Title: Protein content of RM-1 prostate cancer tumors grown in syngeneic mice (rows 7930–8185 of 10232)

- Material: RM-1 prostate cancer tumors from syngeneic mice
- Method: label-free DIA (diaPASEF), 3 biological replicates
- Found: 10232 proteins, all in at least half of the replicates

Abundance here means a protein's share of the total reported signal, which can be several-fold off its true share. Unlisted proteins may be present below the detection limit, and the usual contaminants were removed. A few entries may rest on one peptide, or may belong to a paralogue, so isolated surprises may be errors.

Slc25a45 (Solute carrier family 25 member 45) [Q8CFJ7]: 3.2 ppm; Ankrd10 (Ankyrin repeat domain-containing protein 10) [Q99LW0]: 3.2 ppm; Sirt3 (NAD-dependent protein deacetylase sirtuin-3) [Q8R104]: 3.2 ppm; Mrpl52 (Large ribosomal subunit protein mL52) [Q9D0Y8]: 3.2 ppm; Iqce (IQ domain-containing protein E) [Q6PCQ0]: 3.2 ppm; B9d1 (B9 domain-containing protein 1) [Q9R1S0]: 3.2 ppm; Herpud2 (Homocysteine-responsive endoplasmic reticulum-resident ubiquitin-like domain member 2 protein) [Q9JJC9]: 3.2 ppm; Sorbs2 (Sorbin and SH3 domain-containing protein 2) [Q3UTJ2]: 3.2 ppm.
Sypl2 (Synaptophysin-like protein 2) [O89104]: 3.2 ppm, found in 2 of 3; Slc66a2 (Solute carrier family 66 member 2) [Q80XM9]: 3.2 ppm; Mbnl3 (Muscleblind-like protein 3) [Q8R003]: 3.2 ppm; Mfap2 (Microfibrillar-associated protein 2) [P55002]: 3.2 ppm; Amotl1 (Angiomotin-like protein 1) [Q9D4H4]: 3.2 ppm; Rad51 (DNA repair protein RAD51 homolog 1) [Q08297]: 3.2 ppm; Slc25a34 (Solute carrier family 25 member 34) [A2ADF7]: 3.2 ppm; F13b (Coagulation factor XIII B chain) [Q07968]: 3.2 ppm.
Abhd18 (Protein ABHD18) [Q8C1A9]: 3.2 ppm; Neurl4 (Neuralized-like protein 4) [Q5NCX5]: 3.2 ppm; Gstt2 (Glutathione S-transferase theta-2) [Q61133]: 3.2 ppm; Pcnx3 (Pecanex-like protein 3) [Q8VI59]: 3.2 ppm; Hunk (Hormonally up-regulated neu tumor-associated kinase) [O88866]: 3.2 ppm, found in 2 of 3; Nrp2 (Neuropilin-2) [O35375]: 3.2 ppm; Miga1 (Mitoguardin 1) [Q4QQM5]: 3.2 ppm; Fam83g (Protein FAM83G) [Q5SWY7]: 3.2 ppm.
Smyd1 (Histone-lysine N-methyltransferase Smyd1) [P97443]: 3.2 ppm, found in 2 of 3; Sdc4 (Syndecan-4) [O35988]: 3.2 ppm; Ddhd1 (Phospholipase DDHD1) [Q80YA3]: 3.2 ppm; Slc9a9 (Sodium/hydrogen exchanger 9) [Q8BZ00]: 3.1 ppm; Dnah12 (Dynein axonemal heavy chain 12) [Q3V0Q1]: 3.1 ppm; Tbc1d25 (TBC1 domain family member 25) [A1A5B6]: 3.1 ppm; Naa11 (N-alpha-acetyltransferase 11) [Q3UX61]: 3.1 ppm; Gramd2b (GRAM domain-containing protein 2B) [Q6PEM6]: 3.1 ppm.
Styk1 (Tyrosine-protein kinase STYK1) [Q6J9G1]: 3.1 ppm; Siva1 (Apoptosis regulatory protein Siva) [O54926]: 3.1 ppm; Mterf2 (Transcription termination factor 2, mitochondrial) [Q8BKY8]: 3.1 ppm; Tafazzin (Tafazzin) [Q91WF0]: 3.1 ppm; Hyal2 (Hyaluronidase-2) [O35632]: 3.1 ppm; Egr3 (Early growth response protein 3) [P43300]: 3.1 ppm; Mcrip2 (MAPK regulated corepressor interacting protein 2) [Q9CQB2]: 3.1 ppm; Oscp1 (Protein OSCP1) [Q8BHW2]: 3.1 ppm.
Tpgs1 (Tubulin polyglutamylase complex subunit 1) [Q99MS8]: 3.1 ppm; Ceacam1 (Cell adhesion molecule CEACAM1) [P31809]: 3.1 ppm; Abca2 (ATP-binding cassette sub-family A member 2) [P41234]: 3.1 ppm; Kif20b (Kinesin-like protein KIF20B) [Q80WE4]: 3.1 ppm; Cmtr2 (Cap-specific mRNA (nucleoside-2'-O-)-methyltransferase 2) [Q8BWQ4]: 3.1 ppm; Spdl1 (Protein Spindly) [Q923A2]: 3.1 ppm; Tmem39a (Transmembrane protein 39A) [Q9CYC3]: 3.1 ppm; Ift172 (Intraflagellar transport protein 172 homolog) [Q6VH22]: 3.1 ppm.
Nckap5l (Nck-associated protein 5-like) [Q6GQX2]: 3.1 ppm; Ighv3-6 (Ig heavy chain V region 3-6) [P18531]: 3.1 ppm; Borcs7 (BLOC-1-related complex subunit 7) [Q9CRC6]: 3.1 ppm; Tspan4 (Tetraspanin-4) [Q9DCK3]: 3.1 ppm; Alkbh7 (Alpha-ketoglutarate-dependent dioxygenase alkB homolog 7, mitochondrial) [Q9D6Z0]: 3.1 ppm; Ggt7 (Glutathione hydrolase 7) [Q99JP7]: 3.1 ppm; Ninj1 (Ninjurin-1) [O70131]: 3.1 ppm; C2 (Complement C2) [P21180]: 3.1 ppm.
Itga9 (Integrin alpha-9) [B8JK39]: 3.1 ppm; Mcpt1 (Mast cell protease 1) [P11034]: 3.1 ppm; Polr3g (DNA-directed RNA polymerase III subunit RPC7) [Q6NXY9]: 3.1 ppm; Klf6 (Krueppel-like factor 6) [O08584]: 3.1 ppm; Lrsam1 (E3 ubiquitin-protein ligase LRSAM1) [Q80ZI6]: 3.1 ppm; Atg4c (Cysteine protease ATG4C) [Q811C2]: 3.1 ppm; Uchl1 (Ubiquitin carboxyl-terminal hydrolase isozyme L1) [Q9R0P9]: 3.1 ppm; Masp2 (Mannan-binding lectin serine protease 2) [Q91WP0]: 3.1 ppm.
Dock3 (Dedicator of cytokinesis protein 3) [Q8CIQ7]: 3.1 ppm; Q8C708 (Transmembrane protein C16orf54 homolog): 3.1 ppm; Gemin7 (Gem-associated protein 7) [Q9CWY4]: 3.1 ppm; Carmil1 (F-actin-uncapping protein LRRC16A) [Q6EDY6]: 3.1 ppm; Trdmt1 (tRNA (cytosine(38)-C(5))-methyltransferase) [O55055]: 3.1 ppm; Slc43a1 (Large neutral amino acids transporter small subunit 3) [Q8BSM7]: 3.1 ppm; Suv39h1 (Histone-lysine N-methyltransferase SUV39H1) [O54864]: 3.1 ppm; Ifitm1 (Interferon-induced transmembrane protein 1) [Q9D103]: 3.1 ppm.
Mapkap1 (Target of rapamycin complex 2 subunit MAPKAP1) [Q8BKH7]: 3.1 ppm; Etfbkmt (Electron transfer flavoprotein beta subunit lysine methyltransferase) [Q80ZM3]: 3.1 ppm; Faah (Fatty-acid amide hydrolase 1) [O08914]: 3.1 ppm; Ganc (Neutral alpha-glucosidase C) [Q8BVW0]: 3.1 ppm; Tango2 (Transport and Golgi organization 2 homolog) [P54797]: 3.1 ppm; Frs2 (Fibroblast growth factor receptor substrate 2) [Q8C180]: 3.1 ppm; Sh3gl3 (Endophilin-A3) [Q62421]: 3.1 ppm; Vnn1 (Pantetheinase) [Q9Z0K8]: 3.1 ppm.
Unc119 (Protein unc-119 homolog A) [Q9Z2R6]: 3.1 ppm; Tgfbrap1 (Transforming growth factor-beta receptor-associated protein 1) [Q3UR70]: 3 ppm; Mitf (Microphthalmia-associated transcription factor) [Q08874]: 3 ppm; Med19 (Mediator of RNA polymerase II transcription subunit 19) [Q8C1S0]: 3 ppm; Fam168b (Myelin-associated neurite-outgrowth inhibitor) [Q80XQ8]: 3 ppm; Tyw3 (tRNA wybutosine-synthesizing protein 3 homolog) [Q8BSA9]: 3 ppm; Lrig1 (Leucine-rich repeats and immunoglobulin-like domains protein 1) [P70193]: 3 ppm; Abcc9 (ATP-binding cassette sub-family C member 9) [P70170]: 3 ppm.
Ska3 (SKA complex subunit 3) [Q8C263]: 3 ppm; Naalad2 (N-acetylated-alpha-linked acidic dipeptidase 2) [Q9CZR2]: 3 ppm; Hdac7 (Histone deacetylase 7) [Q8C2B3]: 3 ppm; Rgmb (Repulsive guidance molecule B) [Q7TQ33]: 3 ppm; Cenpq (Centromere protein Q) [Q9CPQ5]: 3 ppm; St6galnac4 (Alpha-N-acetyl-neuraminyl-2,3-beta-galactosyl-1,3-N-acetyl-galactosaminide alpha-2,6-sialyltransferase) [Q9R2B6]: 3 ppm; Tll1 (Tolloid-like protein 1) [Q62381]: 3 ppm; Sorcs2 (VPS10 domain-containing receptor SorCS2) [Q9EPR5]: 3 ppm.
Sgms1 (Phosphatidylcholine:ceramide cholinephosphotransferase 1) [Q8VCQ6]: 3 ppm; Clspn (Claspin) [Q80YR7]: 3 ppm; Dcp2 (m7GpppN-mRNA hydrolase) [Q9CYC6]: 3 ppm; Zfp809 (Zinc finger protein 809) [G3X9G7]: 3 ppm; Pfkfb1 (6-phosphofructo-2-kinase/fructose-2,6-bisphosphatase 1) [P70266]: 3 ppm; Igfals (Insulin-like growth factor-binding protein complex acid labile subunit) [P70389]: 3 ppm; Gtse1 (G2 and S phase-expressed protein 1) [Q8R080]: 3 ppm; Hivep2 (Transcription factor HIVEP2) [Q3UHF7]: 3 ppm.
Tnfrsf1a (Tumor necrosis factor receptor superfamily member 1A) [P25118]: 3 ppm; Rad54l (DNA repair and recombination protein RAD54-like) [P70270]: 3 ppm; Kif13a (Kinesin-like protein KIF13A) [Q9EQW7]: 3 ppm; Rusc2 (AP-4 complex accessory subunit RUSC2) [Q80U22]: 3 ppm; Znf652 (Zinc finger protein 652) [Q5DU09]: 3 ppm; Ap1s3 (AP-1 complex subunit sigma-3) [Q7TN05]: 3 ppm; Rxra (Retinoic acid receptor RXR-alpha) [P28700]: 3 ppm; Narf (Nuclear prelamin A recognition factor) [Q9CYQ7]: 3 ppm.
Cibar1 (CBY1-interacting BAR domain-containing protein 1) [Q8BP22]: 3 ppm; Abca1 (Phospholipid-transporting ATPase ABCA1) [P41233]: 3 ppm; Ice1 (Little elongation complex subunit 1) [E9Q286]: 3 ppm; Ca5b (Carbonic anhydrase 5B, mitochondrial) [Q9QZA0]: 3 ppm; Clec1a (C-type lectin domain family 1 member A) [Q8BWY2]: 3 ppm; Sbf2 (Myotubularin-related protein 13) [E9PXF8]: 3 ppm; Mup3 (Major urinary protein 3) [P04939]: 3 ppm, found in 2 of 3; Pigl (N-acetylglucosaminyl-phosphatidylinositol de-N-acetylase) [Q5SX19]: 3 ppm.
Clec3b (Tetranectin) [P43025]: 3 ppm; Mtbp (Mdm2-binding protein) [Q8BJS8]: 3 ppm; Med26 (Mediator of RNA polymerase II transcription subunit 26) [Q7TN02]: 3 ppm; Ccbe1 (Collagen and calcium-binding EGF domain-containing protein 1) [Q3MI99]: 3 ppm; Cacnb1 (Voltage-dependent L-type calcium channel subunit beta-1) [Q8R3Z5]: 3 ppm, found in 2 of 3; Abhd17c (Alpha/beta hydrolase domain-containing protein 17C) [Q8VCV1]: 3 ppm; Phyhd1 (Phytanoyl-CoA dioxygenase domain-containing protein 1) [Q9DB26]: 3 ppm; Dusp14 (Dual specificity protein phosphatase 14) [Q9JLY7]: 3 ppm.
Slc25a29 (Mitochondrial basic amino acids transporter) [Q8BL03]: 3 ppm; Cyfip2 (Cytoplasmic FMR1-interacting protein 2) [Q5SQX6]: 3 ppm; Atxn7l3 (Ataxin-7-like protein 3) [A2AWT3]: 3 ppm; Prkag2 (5'-AMP-activated protein kinase subunit gamma-2) [Q91WG5]: 3 ppm; Dagla (Diacylglycerol lipase-alpha) [Q6WQJ1]: 3 ppm; Q91WD4 (UPF0415 protein C7orf25 homolog): 3 ppm; Grap2 (GRB2-related adaptor protein 2) [O89100]: 3 ppm; Syngr1 (Synaptogyrin-1) [O55100]: 3 ppm.
Abca3 (Phospholipid-transporting ATPase ABCA3) [Q8R420]: 3 ppm; Vps54 (Vacuolar protein sorting-associated protein 54) [Q5SPW0]: 3 ppm; Ang (Angiogenin) [P21570]: 3 ppm; Etv3 (ETS translocation variant 3) [Q8R4Z4]: 2.9 ppm; Btnl9 (Butyrophilin-like protein 9) [Q8BJE2]: 2.9 ppm; Epb41l5 (Band 4.1-like protein 5) [Q8BGS1]: 2.9 ppm; Selp (P-selectin) [Q01102]: 2.9 ppm; Fsip2 (Fibrous sheath-interacting protein 2) [A2ARZ3]: 2.9 ppm.
Ctnnbip1 (Beta-catenin-interacting protein 1) [Q9JJN6]: 2.9 ppm; Prf1 (Perforin-1) [P10820]: 2.9 ppm; Ppp1r35 (Protein phosphatase 1 regulatory subunit 35) [Q9D8C8]: 2.9 ppm; Fitm1 (Fat storage-inducing transmembrane protein 1) [Q91V79]: 2.9 ppm, found in 2 of 3; Dpep1 (Dipeptidase 1) [P31428]: 2.9 ppm; Ddx59 (Probable ATP-dependent RNA helicase DDX59) [Q9DBN9]: 2.9 ppm; Endov (Endonuclease V) [Q8C9A2]: 2.9 ppm; Rnf216 (E3 ubiquitin-protein ligase RNF216) [P58283]: 2.9 ppm.
Ap3b2 (AP-3 complex subunit beta-2) [Q9JME5]: 2.9 ppm; Igfbp6 (Insulin-like growth factor-binding protein 6) [P47880]: 2.9 ppm, found in 2 of 3; Cd22 (B-cell receptor CD22) [P35329]: 2.9 ppm; Immp1l (Mitochondrial inner membrane protease subunit 1) [Q9CQU8]: 2.9 ppm; Septin5 (Septin-5) [Q9Z2Q6]: 2.9 ppm; Rarb (Retinoic acid receptor beta) [P22605]: 2.9 ppm; Tmem185b (Transmembrane protein 185B) [Q8R3R5]: 2.9 ppm; Plekhm1 (Pleckstrin homology domain-containing family M member 1) [Q7TSI1]: 2.9 ppm.
Znf532 (Zinc finger protein 532) [Q6NXK2]: 2.9 ppm; Wdfy4 (WD repeat- and FYVE domain-containing protein 4) [E9Q2M9]: 2.9 ppm; Bmal1 (Basic helix-loop-helix ARNT-like protein 1) [Q9WTL8]: 2.9 ppm; Sema4d (Semaphorin-4D) [O09126]: 2.9 ppm; Masp1 (Mannan-binding lectin serine protease 1) [P98064]: 2.9 ppm; Slc36a1 (Proton-coupled amino acid transporter 1) [Q8K4D3]: 2.9 ppm; Gli3 (Transcriptional activator GLI3) [Q61602]: 2.9 ppm; Alox12 (Polyunsaturated fatty acid lipoxygenase ALOX12) [P39655]: 2.9 ppm.
Hif1a (Hypoxia-inducible factor 1-alpha) [Q61221]: 2.9 ppm; Fam219b (Protein FAM219B) [Q14DQ1]: 2.9 ppm; Znf263 (Zinc finger protein 263) [Q8CF60]: 2.9 ppm; Tmem234 (Transmembrane protein 234) [Q8R1E7]: 2.9 ppm; Stard8 (StAR-related lipid transfer protein 8) [Q8K031]: 2.9 ppm, found in 2 of 3; Znf496 (Zinc finger protein 496) [Q5SXI5]: 2.9 ppm; Aasdh (Beta-alanine-activating enzyme) [Q80WC9]: 2.9 ppm; Ptp4a1 (Protein tyrosine phosphatase type IVA 1) [Q63739]: 2.9 ppm.
Dcun1d2 (DCN1-like protein 2) [Q8BZJ7]: 2.9 ppm; Terf1 (Telomeric repeat-binding factor 1) [P70371]: 2.9 ppm; Eva1b (Protein eva-1 homolog B) [Q8K2Y3]: 2.9 ppm; Zc3h8 (Zinc finger CCCH domain-containing protein 8) [Q9JJ48]: 2.9 ppm; Kiaa0513 (Uncharacterized protein KIAA0513) [Q8R0A7]: 2.9 ppm; Zbtb44 (Zinc finger and BTB domain-containing protein 44) [Q8R0A2]: 2.9 ppm; Ice2 (Little elongation complex subunit 2) [Q3UZ18]: 2.9 ppm; Kif14 (Kinesin-like protein KIF14) [L0N7N1]: 2.9 ppm.
Tent5a (Terminal nucleotidyltransferase 5A) [D3Z5S8]: 2.9 ppm; Gstt1 (Glutathione S-transferase theta-1) [Q64471]: 2.9 ppm; Yipf2 (Protein YIPF2) [Q99LP8]: 2.8 ppm; Inhbb (Inhibin beta B chain) [Q04999]: 2.8 ppm; Prl7d1 (Prolactin-7D1) [P04769]: 2.8 ppm; Znrf2 (E3 ubiquitin-protein ligase ZNRF2) [Q71FD5]: 2.8 ppm; Tmem268 (Transmembrane protein 268) [Q8R239]: 2.8 ppm; E2f3 (Transcription factor E2F3) [O35261]: 2.8 ppm.
Pacrgl (PACRG-like protein) [Q9D3X5]: 2.8 ppm, found in 2 of 3; Map4k1 (Mitogen-activated protein kinase kinase kinase kinase 1) [P70218]: 2.8 ppm; Ino80b (INO80 complex subunit B) [Q99PT3]: 2.8 ppm; Zfand5 (AN1-type zinc finger protein 5) [O88878]: 2.8 ppm; Hace1 (E3 ubiquitin-protein ligase HACE1) [Q3U0D9]: 2.8 ppm; Gdpgp1 (GDP-D-glucose phosphorylase 1) [Q3TLS3]: 2.8 ppm; Cldn5 (Claudin-5) [O54942]: 2.8 ppm; Myc (Myc proto-oncogene protein) [P01108]: 2.8 ppm.
Fhip1b (FHF complex subunit HOOK-interacting protein 1B) [Q3U2I3]: 2.8 ppm; Nipa2 (Magnesium transporter NIPA2) [Q9JJC8]: 2.8 ppm; Lrp5 (Low-density lipoprotein receptor-related protein 5) [Q91VN0]: 2.8 ppm; Rbmy/Rbmyf9 (RNA-binding motif protein, Y chromosome) [O35698]: 2.8 ppm; Zbtb14 (Zinc finger and BTB domain-containing protein 14) [Q08376]: 2.8 ppm; Slc5a7 (High affinity choline transporter 1) [Q8BGY9]: 2.8 ppm; Rnpepl1 (Aminopeptidase RNPEPL1) [G5E872]: 2.8 ppm; Snx10 (Sorting nexin-10) [Q9CWT3]: 2.8 ppm.
Eif1ad (Probable RNA-binding protein EIF1AD) [Q3THJ3]: 2.8 ppm; Axin1 (Axin-1) [O35625]: 2.8 ppm; Dsp (Desmoplakin) [E9Q557]: 2.8 ppm, found in 2 of 3; Cdca2 (Cell division cycle-associated protein 2) [Q14B71]: 2.8 ppm; Cbx4 (E3 SUMO-protein ligase CBX4) [O55187]: 2.8 ppm; Bahd1 (Bromo adjacent homology domain-containing 1 protein) [Q497V6]: 2.8 ppm; Plekho1 (Pleckstrin homology domain-containing family O member 1) [Q9JIY0]: 2.8 ppm; Mob3b (MOB kinase activator 3B) [Q8VE04]: 2.8 ppm.
Arxes1/Arxes2 (Adipocyte-related X-chromosome expressed sequence 1) [C0HK79]: 2.8 ppm; P4ha3 (Prolyl 4-hydroxylase subunit alpha-3) [Q6W3F0]: 2.8 ppm; Irag2 (Inositol 1,4,5-triphosphate receptor associated 2) [Q60664]: 2.8 ppm; Gse1 (Genetic suppressor element 1) [Q3U3C9]: 2.8 ppm; Filip1 (Filamin-A-interacting protein 1) [Q9CS72]: 2.8 ppm, found in 2 of 3; Nufip1 (FMR1-interacting protein NUFIP1) [Q9QXX8]: 2.8 ppm; Kansl1 (KAT8 regulatory NSL complex subunit 1) [Q80TG1]: 2.8 ppm; Rnf157 (E3 ubiquitin ligase Rnf157) [Q3TEL6]: 2.8 ppm.
Etfrf1 (Electron transfer flavoprotein regulatory factor 1) [Q91V16]: 2.8 ppm; Micu3 (Calcium uptake protein 3, mitochondrial) [Q9CTY5]: 2.8 ppm; Micos10 (MICOS complex subunit Mic10) [Q7TNS2]: 2.8 ppm; Phospho1 (Phosphoethanolamine/phosphocholine phosphatase) [Q8R2H9]: 2.8 ppm; Thnsl2 (Threonine synthase-like 2) [Q80W22]: 2.8 ppm; Firrm (FIGNL1-interacting regulator of recombination and mitosis) [Q3TQQ9]: 2.8 ppm; Klhl41 (Kelch-like protein 41) [A2AUC9]: 2.8 ppm; Atg4d (Cysteine protease ATG4D) [Q8BGV9]: 2.8 ppm, found in 2 of 3.
Lbh (Protein LBH) [Q9CX60]: 2.8 ppm; Zfp64 (Zinc finger protein 64) [Q99KE8]: 2.8 ppm; Mthfr (Methylenetetrahydrofolate reductase (NADPH)) [Q9WU20]: 2.8 ppm; Hvcn1 (Voltage-gated hydrogen channel 1) [Q3U2S8]: 2.8 ppm; Slc15a3 (Solute carrier family 15 member 3) [Q8BPX9]: 2.8 ppm; Cd300lf (CMRF35-like molecule 1) [Q6SJQ7]: 2.8 ppm; Bard1 (BRCA1-associated RING domain protein 1) [O70445]: 2.8 ppm; Bltp1 (Bridge-like lipid transfer protein family member 1) [A2AAE1]: 2.8 ppm.
Gimap5/Gimap3 (GTPase IMAP family member 5) [Q8BWF2]: 2.8 ppm; Phf21a (PHD finger protein 21A) [Q6ZPK0]: 2.8 ppm; Frmd4b (FERM domain-containing protein 4B) [Q920B0]: 2.8 ppm; Dnal1 (Dynein axonemal light chain 1) [Q05A62]: 2.8 ppm; Cdca7 (Cell division cycle-associated protein 7) [Q9D0M2]: 2.8 ppm; Spire1 (Protein spire homolog 1) [Q52KF3]: 2.8 ppm; Tbc1d31 (TBC1 domain family member 31) [Q6NXY1]: 2.8 ppm; Tbx4 (T-box transcription factor TBX4) [P70325]: 2.8 ppm.
Srgap3 (SLIT-ROBO Rho GTPase-activating protein 3) [Q812A2]: 2.8 ppm; Slc26a2 (Sulfate transporter) [Q62273]: 2.7 ppm; P04945 (Ig kappa chain V-VI region NQ2-6.1): 2.7 ppm; Fgd3 (FYVE, RhoGEF and PH domain-containing protein 3) [O88842]: 2.7 ppm; Dolk (Dolichol kinase) [Q8R2Y3]: 2.7 ppm; Ankrd39 (Ankyrin repeat domain-containing protein 39) [Q9D2X0]: 2.7 ppm; Meis2 (Homeobox protein Meis2) [P97367]: 2.7 ppm, found in 2 of 3; Notch1 (Neurogenic locus notch homolog protein 1) [Q01705]: 2.7 ppm.